**LOC100515185 (Bile acid-CoA:amino acid N-acyltransferase), Sus scrofa [A0A287ARJ4]**

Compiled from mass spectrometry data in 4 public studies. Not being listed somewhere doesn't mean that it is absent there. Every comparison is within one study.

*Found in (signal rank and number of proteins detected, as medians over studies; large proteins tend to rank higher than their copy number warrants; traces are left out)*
liver | #990 of 3700 (2 studies, 480 to 1500)
endometrium | #1600 of 5100 (1 study)

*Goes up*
blood plasma of female Yorkshire pigs depleted of abundant proteins, 36 h into the experiment | abdominal sepsis with early APRV vs sham laparotomy | 9.6× (n=4)